3-Hydroxy-3-methylglutaric acid

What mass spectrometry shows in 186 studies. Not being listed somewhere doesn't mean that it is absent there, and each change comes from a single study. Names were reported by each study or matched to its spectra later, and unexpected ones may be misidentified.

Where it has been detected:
blood plasma (Homo sapiens): 18 studies
blood serum (Mus musculus): 12 studies
blood plasma (Mus musculus): 11 studies
blood serum (Homo sapiens): 10 studies
liver (Mus musculus): 10 studies
urine (Homo sapiens): 8 studies
feces (Homo sapiens): 6 studies
heart (Mus musculus): 5 studies
cecal contents (Mus musculus): 3 studies
hippocampus (Rattus norvegicus): 3 studies
uterine fluid (Bos taurus): 2 studies
skeletal muscle (Bos taurus): 2 studies
cerebrospinal fluid (Homo sapiens): 2 studies
liver (Homo sapiens): 2 studies
cerebellum (Homo sapiens): 2 studies
HEK293 cells (Homo sapiens): 2 studies
HEK293T cells (Homo sapiens): 2 studies
feces (Mus musculus): 2 studies
kidney (Mus musculus): 2 studies
frontal cortex (Mus musculus): 2 studies
blood plasma (Rattus norvegicus): 2 studies
right ventricle (Rattus norvegicus): 2 studies
feces (microbial community with Homo sapiens): 2 studies
eggs (Aedes albopictus): 1 study
edible part (Allium cepa): 1 study
whole animal (Aphaenogaster picea): 1 study
inflorescence (Arabidopsis thaliana): 1 study
leaf (Arabidopsis thaliana): 1 study
root (Arabidopsis thaliana): 1 study
edible part (Beta vulgaris): 1 study
blood plasma (Bos taurus): 1 study
cultured cells (Candida albicans): 1 study
blood serum (Canis lupus familiaris): 1 study
MDCK cells (Canis lupus familiaris): 1 study
feces (Canis lupus familiaris): 1 study
edible part (Capsicum annuum): 1 study
protonema (Ceratodon purpureus): 1 study
edible part (Cicer arietinum): 1 study
mother bulb (Corydalis yanhusuo): 1 study
son bulb (Corydalis yanhusuo): 1 study
whole larva (Danio rerio): 1 study
larva (Danio rerio): 1 study
edible part (Daucus carota): 1 study
whole body (Drosophila melanogaster): 1 study
head (Drosophila melanogaster): 1 study
fruit (Eriobotrya japonica): 1 study
feces (Felis catus): 1 study
edible part (Fragaria x ananassa): 1 study
edible part (Glycine max): 1 study
latex (Hevea brasiliensis): 1 study
pancreas (Homo sapiens): 1 study
keratinocytes (Homo sapiens): 1 study
melanoma cells (Homo sapiens): 1 study
pancreatic cyst fluid (Homo sapiens): 1 study
fibroblasts (Homo sapiens): 1 study
BeWo cells (Homo sapiens): 1 study
pluripotent stem cells (Homo sapiens): 1 study
induced neurons (Homo sapiens): 1 study
muscle (Homo sapiens): 1 study
PC-3 cells (Homo sapiens): 1 study
K562 cells (Homo sapiens): 1 study
blood serum (Homo sapiens with Plasmodium falciparum): 1 study
HOG cells (Homo sapiens): 1 study
intestinal lumen (Homo sapiens): 1 study
stool (Homo sapiens): 1 study
neutrophils (Homo sapiens): 1 study
fallopian tube epithelial cells (Homo sapiens): 1 study
ovarian cancer cells (Homo sapiens): 1 study
amniotic fluid (Homo sapiens): 1 study
inferior temporal gyrus (Homo sapiens): 1 study
U2OS cells (Homo sapiens): 1 study
IMR-90 cells (Homo sapiens): 1 study
lymphoblastoid cell lines (Homo sapiens): 1 study
neural progenitor cells (Homo sapiens): 1 study
iPSC-derived forebrain neurons (Homo sapiens): 1 study
glioma stem cells (Homo sapiens): 1 study
edible part (Lactuca sativa): 1 study
edible part (Malus domestica): 1 study
pupa (Megachile rotundata): 1 study
brain (Mesocricetus auratus): 1 study
induced pluripotent stem cells (Mus musculus): 1 study
embryonic stem cells (Mus musculus): 1 study
feces (Mus musculus with Bacteroides acidifaciens): 1 study
feces (Mus musculus with Clostridia): 1 study
feces (Mus musculus with Escherichia coli): 1 study
glioblastoma neurospheres (Mus musculus): 1 study
placenta (Mus musculus): 1 study
cecal contents (Mus musculus with Clostridioides difficile): 1 study
lung (Mus musculus): 1 study
kidney cortex (Mus musculus): 1 study
bone marrow-derived macrophages (Mus musculus): 1 study
CD8+ T cells (Mus musculus): 1 study
cecal contents (Mus musculus with Bacteroides thetaiotaomicron with Clostridium sporogenes with Escherichia coli): 1 study
cecal contents (Mus musculus with Bacteroides thetaiotaomicron with Clostridium sporogenes with Escherichia coli with Clostridioides difficile): 1 study
blood plasma (Mus musculus with Plasmodium chabaudi): 1 study
podocytes (Mus musculus): 1 study
cecum (Mus musculus with Escherichia coli): 1 study
cecum (Mus musculus): 1 study
tumor-infiltrating neutrophils (Mus musculus): 1 study
cerebrospinal fluid (Mus musculus): 1 study
spleen B cells (Mus musculus): 1 study
cultured kidney cells (Mus musculus): 1 study
colon contents (Mus musculus): 1 study
small intestine (Mus musculus): 1 study
embryonic liver (Mus musculus): 1 study
embryonic cerebrospinal fluid (Mus musculus): 1 study
extraocular muscle (Mus musculus): 1 study
quadriceps muscle (Mus musculus): 1 study
cortex (Mus musculus): 1 study
hippocampus (Mus musculus): 1 study
brain (Mus musculus): 1 study
bronchoalveolar lavage fluid (Mus musculus): 1 study
extensor digitorum longus muscle (Mus musculus): 1 study
soleus muscle (Mus musculus): 1 study
lung tumor-derived cell lines (Mus musculus): 1 study
MPNST cell lines (Mus musculus): 1 study
gastrocnemius muscle (Mus musculus): 1 study
3T3-L1 cells (Mus musculus): 1 study
astrocytes (Mus musculus): 1 study
splenic Tfh cells (Mus musculus): 1 study
colon (Mus musculus): 1 study
edible part (Musa acuminata): 1 study
edible part (Ocimum basilicum): 1 study
rumen fluid (Ovis aries): 1 study
edible part (Phaseolus vulgaris): 1 study
fruit (Prunus armeniaca): 1 study
edible part (Prunus persica): 1 study
edible part (Pyrus communis): 1 study
hypothalamus (Rattus norvegicus): 1 study
brain (Rattus norvegicus): 1 study
amniotic fluid (Rattus norvegicus): 1 study
liver (Rattus norvegicus): 1 study
lung (Rattus norvegicus): 1 study
urine (Rattus norvegicus): 1 study
blood serum (Rattus norvegicus): 1 study
cultured cells (Saccharomyces cerevisiae): 1 study
adult female worms (Schistosoma mansoni): 1 study
edible part (Solanum lycopersicum): 1 study
edible part (Solanum tuberosum): 1 study
edible part (Spinacia oleracea): 1 study
feces (Sus scrofa): 1 study
feces (Sus scrofa with Escherichia coli): 1 study
blood plasma (Tamiasciurus hudsonicus): 1 study
flag leaf (Triticum aestivum): 1 study
seed (Vigna unguiculata): 1 study
wine (Vitis vinifera): 1 study
tadpole (Xenopus tropicalis): 1 study
tail (Xenopus tropicalis): 1 study
edible part (Zea mays): 1 study
gut (microbial community with Mus musculus): 1 study
small intestine contents (microbial community with Mus musculus): 1 study
cecal contents (microbial community with Mus musculus): 1 study
feces (microbial community with Canis lupus familiaris): 1 study
cultured cells (microbial community): 1 study

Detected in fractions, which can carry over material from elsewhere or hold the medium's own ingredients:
cultured cells, ethyl acetate extract of culture broth (Escherichia coli): 1 study
cultured cells, culture medium (Escherichia coli): 1 study
BeWo cells, culture medium (Homo sapiens): 1 study

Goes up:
day 7 of differentiation vs day 0, control siRNA, in mouse 3T3-L1 cells: 3.6-fold (n=3)
high-fat diet vs normal diet, in blood plasma of C57BL/6 mice: 1.5-fold (n=5)
diabetic vs healthy, in serum of pet dogs: 2.6-fold (n=12)
24 h fasted vs fed, both saline-treated, in serum of adult male mice: 4.6-fold (n=4)
STZ plus high-fat diet (STAM) vs control at 4 weeks of age, in serum of male C57BL/6 STAM-model mice at 4 weeks of age: 1.5-fold (n=5)
30 h after C. difficile challenge vs before challenge, in cecal content of cefoperazone-treated adult C57BL/6 mice: 2.7-fold (n=7)
fiber-rich vs fiber-free diet, both colonized with 14SM, in cecal contents of BALB/c mice colonized with a 14-member synthetic human gut microbiota: quantified only in 14SM fiber-rich (n=4)
intestinal epithelium-specific TIGAR knockout vs wild type, both with DSS, in colon tissue of TIGAR-floxed mice: 1.5-fold (n=3)
amoxicillin vs vehicle, in luminal contents of the colon of C57BL/6 mice: 2.1-fold (n=5)
Noxa knockdown vs control lentivirus, in human cultured cells stably transduced with lentivirus: 3.5-fold (n=3)
6 weeks of flaxseed diet vs before intervention, in stool of postmenopausal women: 1.7-fold (n=74)
Crohn disease vs healthy controls, in feces of adult humans: 1.9-fold (n=16)
1000 nM methotrexate (24 h) vs vehicle, in human K562 cells: 2.4-fold (n=10)
TRACK transgenic vs wild type, both on regular chow, in kidney cortex of adult male C57BL/6 mice: 2.3-fold (n=4)
Pgc1-alpha overexpression vs Tug1 knockdown alone, in differentiated mouse podocyte cell line cells: 1.8-fold (n=3)
melanized pupae vs red-eye pupae, in whole pupae of the alfalfa leafcutting bee Megachile rotundata: 2.9-fold (n=20)

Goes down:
ad libitum vs isocaloric feeding, both non-cachectic C26, in serum of adult male CD2F1 mice bearing C26 colon carcinoma tumors: 2.2-fold (n=10)
Sirt2 knockout vs wild type, in CD8+ T cells purified from mouse spleen and stimulated with anti-CD3 for 72 h: 1.7-fold (n=4)
Clostridia consortium colonization vs germ-free, in feces of germ-free C57BL/6 mice: 8-fold (n=4)
Escherichia coli colonization vs germ-free, in feces of germ-free C57BL/6 mice: 7.5-fold (n=3)
clindamycin with placebo (days 26-28) vs baseline, in feces of healthy adult domestic shorthair cats: 4.2-fold (n=8)
clindamycin with synbiotic (days 26-28) vs baseline, in feces of healthy adult domestic shorthair cats: 2.4-fold (n=8)
clindamycin with placebo (end of 21-day treatment) vs baseline, in feces of healthy adult domestic shorthair research cats: 6.1-fold (n=4)
day 6 vs day -1 in sham-dosed controls, in feces of weaned piglets: 7-fold (n=4)
week 4 vs week 1 after diagnosis, in stool of people with primary Clostridioides difficile infection: 3.7-fold (n=36)
colorectal adenoma vs healthy controls, in human feces: 2.8-fold (n=30)
medium chain triglyceride diet for 3 months vs baseline, in feces of dogs with drug-resistant idiopathic epilepsy: 2-fold (n=16)
SDHB knockout vs wild type, in human HEK293T cells: 3.4-fold (n=6)
high-fat diet with 1.5% BHA vs high-fat diet alone, in liver of adult male and female C57BL/6J mice: 2-fold (n=14)
soaked 5 h vs control (unsoaked) seeds, in seeds of cowpea (Vigna unguiculata): 2.7-fold (n=3)
germinated 24 h (30 °C, 6 h light, 110% water) vs soaked 5 h, in seeds of cowpea (Vigna unguiculata): 80000-fold (n=3)
maturity period vs expansion period, in son bulbs of field-grown Corydalis yanhusuo: 1.5-fold (n=3)
2 weeks before death vs more than 12 weeks before death, in urine of patients with lung cancer: 2.6-fold (n=18)

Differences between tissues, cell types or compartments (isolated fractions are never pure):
son bulb vs mother bulb, expansion period, in Corydalis yanhusuo: 1.8-fold higher (n=3)